Title: Danio rerio mat2b – Methionine adenosyltransferase 2 subunit beta [Q5BJJ6]

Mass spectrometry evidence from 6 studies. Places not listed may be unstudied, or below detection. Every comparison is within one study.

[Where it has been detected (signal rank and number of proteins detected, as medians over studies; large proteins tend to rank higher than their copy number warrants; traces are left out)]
- PAC2 cells  rank 1600 of 6400 (1 study)
- ventricle  rank 1900 of 5000 (1 study)
- atrium  rank 2000 of 5300 (1 study)
- liver  rank 2900 of 5200 (1 study)
- embryo  rank 3900 of 7700 (1 study)
- sperm  rank 3200 of 4700 (1 study)
- larval trunk  rank 3700 of 5700 (1 study)